## gusb (Beta-glucuronidase), Danio rerio

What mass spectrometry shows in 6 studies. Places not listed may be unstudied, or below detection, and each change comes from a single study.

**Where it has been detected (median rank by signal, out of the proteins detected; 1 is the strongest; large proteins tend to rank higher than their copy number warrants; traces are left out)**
  PAC2 cells | no. 1600 of 6400 (1 study)
  liver | no. 2000 of 5200 (1 study)
  atrium | no. 2800 of 5300 (1 study)
  ventricle | no. 2700 of 5000 (1 study)
  sperm | no. 3000 of 4700 (1 study)
  larva | no. 3400 of 6000 (1 study)
  embryo | no. 4200 of 7700 (1 study)

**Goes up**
  day 28 (late stationary phase) vs day 4 (early exponential phase), in zebrafish PAC2 embryonic cell line cultured cells: 2.5× (n=3)
  day 18 (early stationary phase) vs day 7 (mid-exponential phase), in zebrafish PAC2 embryonic cell line cultured cells: 1.5× (n=3)